Title: I79_018861 (Short/branched chain specific acyl-CoA dehydrogenase, mitochondrial) in Cricetulus griseus

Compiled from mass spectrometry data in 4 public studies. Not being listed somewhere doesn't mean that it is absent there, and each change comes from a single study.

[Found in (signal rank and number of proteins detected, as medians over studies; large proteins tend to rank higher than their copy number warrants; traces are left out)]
- CHO-K1GS cells; rank 780 of 4700 (1 study)
- CHO-K1 cells; rank 1100 of 4400 (3 studies, 770 to 2300)

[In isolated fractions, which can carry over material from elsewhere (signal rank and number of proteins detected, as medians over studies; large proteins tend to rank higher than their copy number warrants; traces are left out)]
- CHO cells, subcellular fractions pooled; rank 1100 of 4600 (1 study)